Trypanosoma cruzi TCDM_14453 Ribose 5-phosphate isomerase

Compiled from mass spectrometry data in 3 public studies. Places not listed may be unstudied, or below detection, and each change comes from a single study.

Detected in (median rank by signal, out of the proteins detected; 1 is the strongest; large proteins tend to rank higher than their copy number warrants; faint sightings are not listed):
- cultured cells; no. 450 of 3200 (3 studies, 150 to 800)
- cultured cells (Trypanosoma cruzi with Rattus norvegicus); no. 1300 of 3100 (1 study)

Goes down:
- amastigotes vs epimastigotes, in Trypanosoma cruzi Sylvio X10 amastigotes purified from infected H9-C2 cardiomyocyte cultures vs Trypanosoma cruzi Sylvio X10 epimastigotes from axenic culture: 1.9× (n=4)
- cell-derived trypomastigotes vs epimastigotes, in Trypanosoma cruzi Sylvio X10 cell culture-derived trypomastigotes from infected H9-C2 cardiomyocyte cultures vs Trypanosoma cruzi Sylvio X10 epimastigotes from axenic culture: 2.4× (n=4)